# Light-grown versus dark-grown Arabidopsis thaliana cell suspension cultures: proteome changes [1-200 of 801]

Arabidopsis thaliana cell suspension cultures were grown either under light or in continuous darkness, and whole-cell protein extracts were compared by label-free data-dependent mass spectrometry. Light drives chloroplast development in cultured plant cells, including assembly of the photosynthetic light-harvesting complexes and photosystems, whereas dark-grown cells depend entirely on sugar supplied in the medium.

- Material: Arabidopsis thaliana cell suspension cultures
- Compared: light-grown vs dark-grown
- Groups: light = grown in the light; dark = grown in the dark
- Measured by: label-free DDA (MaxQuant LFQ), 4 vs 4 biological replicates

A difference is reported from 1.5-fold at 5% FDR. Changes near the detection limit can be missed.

Of 4530 proteins compared, 564 were higher and 237 lower in “light” than in “dark”.

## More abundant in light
light harvesting complex photosystem II subunit 6 (AT1G15820.1): 82×, 4/4 agree, q=3e-06; Indole-3-acetaldehyde oxidase (AAO1): 78×, 4/4 agree, q=4e-06; Photosystem II 22 kDa protein, chloroplastic (PSBS): 48×, 4/4 agree, q=3e-07; Chlorophyll a-b binding protein 1, chloroplastic (LHCB1.3): 46×, 4/4 agree, q=1e-06; Probable 2-oxoacid dependent dioxygenase (GSL-OH): 42×, 4/4 agree, q=3e-05; Allene oxide synthase, chloroplastic (CYP74A): 32×, 4/4 agree, q=8e-06; Photosystem I chlorophyll a/b-binding protein 3-1, chloroplastic (LHCA3): 25×, 4/4 agree, q=5e-07; Isoflavone reductase homolog P3 (At1g75280): 24×, 4/4 agree, q=2e-06; Oxygen-evolving enhancer protein 1-1, chloroplastic (PSBO1): 23×, 4/4 agree, q=0.0009; Oxygen-evolving enhancer protein 3-2, chloroplastic (PSBQ2): 22×, 3/3 agree, q=2e-06; Ferredoxin--NADP reductase, leaf isozyme 2, chloroplastic (LFNR2): 20×, 4/4 agree, q=3e-08; Fructose-bisphosphate aldolase 2, chloroplastic (FBA2): 16×, 4/4 agree, q=4e-07; Serine hydroxymethyltransferase 1, mitochondrial (SHM1): 16×, 4/4 agree, q=6e-08; Malate dehydrogenase 2, peroxisomal (PMDH2): 13×, 4/4 agree, q=5e-07.
Nodulin-related protein 2 (At1g13930): 12×, 4/4 agree, q=2e-06; Chloroplast stem-loop binding protein of 41 kDa a, chloroplastic (CSP41A): 12×, 4/4 agree, q=1e-05; Photosystem I reaction center subunit III, chloroplastic (PSAF): 12×, 4/4 agree, q=3e-06; Eukaryotic aspartyl protease family protein (At3g54400): 12×, 4/4 agree, q=2e-06; Chlorophyll a-b binding protein 3, chloroplastic (LHCB3): 12×, 4/4 agree, q=0.0005; Indole-3-acetaldehyde oxidase (AAO2): 11×, 4/4 agree, q=4e-05; Ribonuclease 1 (RNS1): 10×, 4/4 agree, q=4e-07; Cytochrome f (petA): 10×, 4/4 agree, q=1e-05; (+)-neomenthol dehydrogenase (SDR1): 10×, 4/4 agree, q=6e-08; alpha/beta-Hydrolases superfamily protein (AT1G52510): 10×, 4/4 agree, q=3e-05; Glutathione S-transferase U17 (GSTU17): 10×, 4/4 agree, q=5e-07; Alpha-xylosidase 1 (XYL1): 9.2×, 4/4 agree, q=9e-07; Glycerate dehydrogenase HPR, peroxisomal (HPR): 8.8×, 4/4 agree, q=8e-07; Oxygen-evolving enhancer protein 3-1, chloroplastic (PSBQ1): 8.7×, 4/4 agree, q=0.0005.
Photosystem I reaction center subunit IV A, chloroplastic (PSAE1): 8.6×, 4/4 agree, q=2e-05; Oxygen-evolving enhancer protein 2-1, chloroplastic (PSBP1): 8.6×, 4/4 agree, q=0.001; Pyridoxal 5'-phosphate synthase subunit PDX1.1 (PDX11): 8.3×, 4/4 agree, q=1e-05; Glyceraldehyde-3-phosphate dehydrogenase GAPB, chloroplastic (GAPB): 8.1×, 4/4 agree, q=4e-07; plant/protein (AT3G61870): 7.7×, 4/4 agree, q=7e-06; Phospholipase A1-IIdelta (At2g42690): 7.7×, 4/4 agree, q=0.005; Probable esterase KAI2 (KAI2): 7.6×, 4/4 agree, q=8e-05; Serine--glyoxylate aminotransferase (AGT1): 7.6×, 4/4 agree, q=1e-05; Photosystem I reaction center subunit IV B, chloroplastic (PSAE2): 7.5×, 4/4 agree, q=8e-07; Photosystem II stability/assembly factor HCF136, chloroplastic (HCF136): 7.4×, 4/4 agree, q=2e-05; Cytochrome b6 (petB): 7.2×, 4/4 agree, q=0.003; Glyceraldehyde-3-phosphate dehydrogenase GAPA1, chloroplastic (GAPA1): 7.1×, 4/4 agree, q=7e-06; Ribulose bisphosphate carboxylase small subunit 2B, chloroplastic (RBCS-2B/RBCS-3B/RBCS-1B): 7×, 4/4 agree, q=7e-07; Cytochrome b6-f complex iron-sulfur subunit, chloroplastic (petC): 6.9×, 4/4 agree, q=9e-05.
Ribulose bisphosphate carboxylase large chain (rbcL): 6.7×, 4/4 agree, q=4e-07; Sulfoquinovosyl transferase SQD2 (SQD2): 6.7×, 4/4 agree, q=0.006; soluble epoxide hydrolase (AT2G26740.1): 6.7×, 4/4 agree, q=6e-07; Protein HIGH CHLOROPHYLL FLUORESCENCE PHENOTYPE 244, chloroplastic (HCF244): 6.5×, 4/4 agree, q=8e-06; Ferritin-1, chloroplastic (FER1): 6.5×, 4/4 agree, q=8e-07; Chlorophyll a-b binding protein CP26, chloroplastic (LHCB5): 6.5×, 4/4 agree, q=3e-05; Ribulose bisphosphate carboxylase small subunit 1A, chloroplastic (RBCS-1A): 6.3×, 4/4 agree, q=2e-06; Thylakoid lumenal 16.5 kDa protein, chloroplastic (At4g02530): 6.3×, 4/4 agree, q=2e-05.

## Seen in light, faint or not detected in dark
SOUL heme-binding family protein (AT2G37970.1): 4/4 replicates; Photosystem II CP43 reaction center protein (psbC): 4/4 replicates; Phosphoribulokinase, chloroplastic (At1g32060): 4/4 replicates; Chlorophyll a-b binding protein 4, chloroplastic (LHCA4): 4/4 replicates; Photosystem I reaction center subunit II-1, chloroplastic (psaD1/PSAD2): 4/4 replicates; Photosystem II D2 protein (psbD): 4/4 replicates; Chlorophyll a-b binding protein CP29.1, chloroplastic (LHCB4.1): 4/4 replicates; Photosystem I chlorophyll a/b-binding protein 2, chloroplastic (LHCA2): 4/4 replicates; Chlorophyll a-b binding protein 6, chloroplastic (LHCA1): 4/4 replicates; Photosystem I P700 chlorophyll a apoprotein A2 (psaB): 4/4 replicates; Photosystem II protein D1 (psbA): 4/4 replicates; Photosystem II reaction center PSB28 protein, chloroplastic (PSB28): 4/4 replicates; CBBY-like protein (CBBY): 4/4 replicates; EP1-like glycoprotein 2 (At1g78830): 4/4 replicates; PGR5-like protein 1A, chloroplastic (PGRL1A): 4/4 replicates; Protein PLASTID TRANSCRIPTIONALLY ACTIVE 16, chloroplastic (PTAC16): 4/4 replicates; rubredoxin family protein (AT5G17170.2): 4/4 replicates; Protein COLD-REGULATED 15A, chloroplastic (COR15A): 4/4 replicates; Photosystem II reaction center protein H (psbH): 4/4 replicates; Photosystem I P700 chlorophyll a apoprotein A1 (psaA): 4/4 replicates; Chlorophyll a-b binding protein 2.1, chloroplastic (LHCB2.1/LHCB2.2/LHCB2.4): 4/4 replicates; Ferredoxin-dependent glutamate synthase 1, chloroplastic/mitochondrial (GLU1): 4/4 replicates.
Glycolate oxidase 2 (GLO2): 4/4 replicates; Cytochrome P450 71B6 (CYP71B6): 4/4 replicates; Photosystem I reaction center subunit XI, chloroplastic (PSAL): 4/4 replicates; potassium transporter (At3g56290): 4/4 replicates; Large ribosomal subunit protein uL18c (RPL18): 4/4 replicates; 2Fe-2S ferredoxin-like superfamily protein (AT4G32590): 4/4 replicates; Aquaporin TIP2-1 (TIP2-1): 4/4 replicates; Thioredoxin-like protein HCF164, chloroplastic (HCF164): 4/4 replicates; Chloroplast stem-loop binding protein of 41 kDa b, chloroplastic (CSP41B): 4/4 replicates; GDSL esterase/lipase At5g55050 (At5g55050): 4/4 replicates; Large ribosomal subunit protein uL13c (RPL13): 4/4 replicates; Light-harvesting complex-like protein 3 isotype 2, chloroplastic (LIL3.2): 4/4 replicates; NAD(P)-binding Rossmann-fold superfamily protein (AT1G09500): 4/4 replicates; Rhodanese/Cell cycle control phosphatase superfamily protein (At3g59780): 4/4 replicates; Peptidyl-prolyl cis-trans isomerase CYP38, chloroplastic (CYP38): 4/4 replicates; stress up-regulated Nod 19 protein (AT5G61820): 4/4 replicates; Peroxiredoxin-2C (PRXIIC/PRXIID): 4/4 replicates; Rhodanese-like domain-containing protein 14, chloroplastic (At4g27700): 4/4 replicates; Short-chain dehydrogenase/reductase 2b (SDR2b): 4/4 replicates; Cryptochrome DASH, chloroplastic/mitochondrial (CRYD): 4/4 replicates; homolog of Synechocystis YCF37 (AT2G23670.1): 4/4 replicates; Protein PHOTOPERIODIC CONTROL OF HYPOCOTYL 1 (PCH1): 4/4 replicates.
Glutathione S-transferase U16 (GSTU16): 4/4 replicates; transmembrane protein (At3g51510): 4/4 replicates; SMAD/FHA domain-containing protein (At2g21530): 4/4 replicates; Chlorophyll a-b binding protein CP29.3, chloroplastic (LHCB4.3): 4/4 replicates; Probable glutathione peroxidase 3, mitochondrial (GPX3): 4/4 replicates; Uncharacterized aarF domain-containing protein kinase At5g05200, chloroplastic (At5g05200): 4/4 replicates.

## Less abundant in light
Protein HYPER-SENSITIVITY-RELATED 4 (HSR4): 7.6×, 4/4 agree, q=4e-05; Protochlorophyllide reductase B, chloroplastic (PORB): 5.2×, 4/4 agree, q=0.0007; Heavy metal-associated isoprenylated plant protein 33 (HIPP33): 4.6×, 4/4 agree, q=4e-05; RNA-binding (RRM/RBD/RNP motifs) family protein (At2g21440): 4×, 4/4 agree, q=0.01; GCK domain-containing protein (At2g03230): 3.9×, 4/4 agree, q=1e-06; Peroxidase 37 (PER37): 3.8×, 4/4 agree, q=2e-06; Glycine-rich RNA-binding protein 4, mitochondrial (RBG4): 3×, 4/4 agree, q=0.0001; Probable methyltransferase PMT14 (At4g18030): 2.9×, 4/4 agree, q=0.03; Formamidopyrimidine-DNA glycosylase (FPG1): 2.9×, 2/2 agree, q=0.02; Heat shock protein 90-3 (HSP90-3): 2.8×, 4/4 agree, q=0.002; Rrp15p protein (AT5G48240.2): 2.6×, 4/4 agree, q=0.0005; Protein IQ-DOMAIN 29 (IQD29): 2.6×, 4/4 agree, q=0.007; NAD(P)-binding Rossmann-fold superfamily protein (At3g26770): 2.4×, 4/4 agree, q=2e-05; Nucleolar GTP-binding protein 1 (At1g50920): 2.4×, 4/4 agree, q=0.0003; nucleolar-like protein (At1g02870): 2.4×, 4/4 agree, q=0.0002; Calcium-dependent protein kinase 29 (CPK29): 2.3×, 4/4 agree, q=0.001; Glutathione S-transferase F2 (GSTF2/GSTF3): 2.3×, 3/3 agree, q=0.001; Ribosomal protein S5/Elongation factor G/III/V family protein (AT3G12915.1): 2.3×, 3/3 agree, q=0.003; Kinesin-like protein KIN-5C (KIN5C): 2.3×, 4/4 agree, q=0.005; Desiccation-related protein At2g46140 (At2g46140): 2.3×, 4/4 agree, q=6e-05; Cyclin-dependent kinase B2-1 (CDKB2-1): 2.3×, 3/3 agree, q=0.0006; Ribosome biogenesis protein BOP1 homolog (BOP1): 2.3×, 4/4 agree, q=0.001; SPFH/Band 7/PHB domain-containing membrane-associated protein family (AT5G54100.1): 2.2×, 4/4 agree, q=0.002; Protein TORNADO 2 (TRN2): 2.2×, 3/3 agree, q=0.003.
marker for oxidative stress response protein (At2g21640): 2.2×, 4/4 agree, q=0.0007; Transducin/WD40 repeat-like superfamily protein (At2g18900): 2.2×, 4/4 agree, q=0.002; DEAD-box ATP-dependent RNA helicase 28 (RH28): 2.1×, 4/4 agree, q=0.001; Dehydrin ERD10 (ERD10): 2.1×, 4/4 agree, q=0.0007; Glucose-6-phosphate 1-dehydrogenase 3, chloroplastic (G6PD3): 2.1×, 4/4 agree, q=0.0002; Protein kinase superfamily protein (AT2G44830): 2.1×, 3/3 agree, q=0.003; Mitochondrial transcription termination factor family protein (AT1G61980.3): 2.1×, 3/3 agree, q=0.007; Probable protein arginine N-methyltransferase 1.2 (PRMT12): 2×, 4/4 agree, q=5e-05; Chromatin structure-remodeling complex protein SYD (SYD): 2×, 4/4 agree, q=0.02; Ribosomal protein L1p/L10e family (At3g58660): 2×, 4/4 agree, q=0.001; Pescadillo homolog (PES): 2×, 4/4 agree, q=0.0005; Ras-related protein RABA1d (RABA1D): 2×, 4/4 agree, q=0.04; transducin family protein / WD-40 repeat family protein (At5g11240): 2×, 4/4 agree, q=0.005; O-methyltransferase family protein (AT1G33030): 2×, 4/4 agree, q=0.0006; organic solute transporter ostalpha protein (DUF300) (AT4G21570): 2×, 2/2 agree, q=0.03; Mini-chromosome maintenance complex-binding protein (ETG1): 2×, 4/4 agree, q=0.03; 16 kDa phloem protein 2 (PP16-2): 1.9×, 4/4 agree, q=0.02; Ribosome production factor 2 homolog (At3g23620): 1.9×, 4/4 agree, q=0.004; Arabinosyltransferase RRA3 (RRA3): 1.9×, 4/4 agree, q=0.01; DNA-directed RNA polymerase family protein (AT1G60850.4): 1.9×, 4/4 agree, q=0.001; Ribosome biogenesis regulatory protein homolog (At2g37990): 1.9×, 4/4 agree, q=0.002; Mitochondrial import inner membrane translocase subunit TIM8 (TIM8): 1.9×, 4/4 agree, q=9e-05; Pumilio homolog 24 (APUM24): 1.9×, 4/4 agree, q=0.0005; Regulator of Vps4 activity in the MVB pathway protein (AT1G34220.2): 1.9×, 4/4 agree, q=0.005.
Phosphatidylinositol 4-kinase alpha 1 (PI4KA1): 1.9×, 4/4 agree, q=0.02; RNA polymerase II degradation factor-like protein (DUF1296) (At1g29350): 1.9×, 4/4 agree, q=0.03.

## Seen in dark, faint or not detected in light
Pre-rRNA-processing protein TSR2%2C conserved region (AT5G27990): 4/4 replicates; KIB1-4 beta-propeller domain-containing protein (At5g54550): 4/4 replicates; Protein RETICULATA-RELATED 2, chloroplastic (RER2): 4/4 replicates; Hydroxyproline O-arabinosyltransferase 3 (HPAT3): 4/4 replicates; Zinc finger CCCH domain-containing protein 32 (At2g47850): 4/4 replicates; Ribosome biogenesis protein BRX1 homolog 2 (BRIX1-2): 4/4 replicates; Glycine-rich domain-containing protein 1 (GRDP1): 4/4 replicates; Protein RRC1 (RRC1): 4/4 replicates; Peptidase S24/S26A/S26B/S26C family protein (AT1G06200): 4/4 replicates; RNA cytidine acetyltransferase 1 (At1g10490): 4/4 replicates; DNA polymerase alpha catalytic subunit (POLA): 4/4 replicates; ARM repeat superfamily protein (At2g34357): 4/4 replicates; copper ion binding / methyltransferase (At1g64600): 4/4 replicates; Glucan endo-1,3-beta-glucosidase 12 (At4g29360): 4/4 replicates.
Probable transcription factor PosF21 (POSF21): 4/4 replicates; Endoglucanase 25 (KOR): 4/4 replicates; Protein NUCLEOLAR COMPLEX ASSOCIATED 4 (NOC4): 4/4 replicates; Peroxidase 30 (PER30): 4/4 replicates; Thioredoxin domain-containing protein PLP3A (PLP3A): 4/4 replicates; KIB1-4 beta-propeller domain-containing protein (At5g53230): 4/4 replicates; Octicosapeptide/Phox/Bem1p family protein (At3g18230): 4/4 replicates; Vesicle-associated membrane protein 727 (VAMP727): 4/4 replicates; DNA-directed RNA polymerase II subunit 7 (NRPB7): 4/4 replicates; DEAD-box ATP-dependent RNA helicase 17 (RH17): 4/4 replicates; Ubiquitin carboxyl-terminal hydrolase family protein (AT3G63090.1): 4/4 replicates; Transducin/WD40 repeat-like superfamily protein (AT5G07590): 4/4 replicates; Mediator of RNA polymerase II transcription subunit 8 (MED8): 4/4 replicates; Mediator of RNA polymerase II transcription subunit 21 (MED21): 4/4 replicates.
Citrate synthase 5, mitochondrial (CSY5): 4/4 replicates; Mitochondrial transcription termination factor family protein (At1g62010): 4/4 replicates; Ethylene-responsive transcription factor ERF114 (ERF114): 4/4 replicates; 12-oxophytodienoate reductase 1 (OPR1): 4/4 replicates; LOB domain-containing protein 4 (LBD4): 4/4 replicates; DNA binding / DNA-directed RNA polymerase (At3g13940): 4/4 replicates; microfibrillar-associated protein-like protein (AT4G08580): 4/4 replicates; PI-PLC X domain-containing protein At5g67130 (At5g67130): 4/4 replicates; Protein Brevis radix-like 4 (BRXL4): 4/4 replicates; glycosyltransferase family protein (AT3G59390): 4/4 replicates; CCT motif family protein (AT5G53420): 4/4 replicates; WD repeat and SOF domain-containing protein 1 (At4g28450): 4/4 replicates; Transducin/WD40 repeat-like superfamily protein (AT3G45620): 4/4 replicates; LIMR family protein At5g01460 (At5g01460): 4/4 replicates.
Protein STRUBBELIG-RECEPTOR FAMILY 1 (SRF1): 4/4 replicates; dentin sialophosphoprotein (AT1G05087): 4/4 replicates; Nodulin homeobox (NDX): 4/4 replicates; Protein PAL OF QUIRKY (POQ): 4/4 replicates; embryo defective 1379 (AT5G21140.1): 4/4 replicates; SKA complex subunit 1 homolog (At3g60660): 4/4 replicates; DnaJ/Hsp40 cysteine-rich domain superfamily protein (At5g17840): 4/4 replicates; Chaperone DnaJ-domain superfamily protein (At4g36520): 4/4 replicates.

Light-harvesting chlorophyll a/b-binding proteins, photosystem I and II subunits (including the plastid-encoded D1, D2, CP43 and PsaB) and Calvin cycle enzymes are much higher in, or only detected in, light-grown cells, along with photorespiratory enzymes such as SHM1, hydroxypyruvate reductase and peroxisomal malate dehydrogenase. Protochlorophyllide reductase B is lower in light-grown cells. Several nucleolar and ribosome-biogenesis proteins (BOP1, BRX1, nucleolar GTP-binding protein 1) and cell-division proteins (CDKB2-1, KIN5C) are also lower in the light, which may reflect slower proliferation.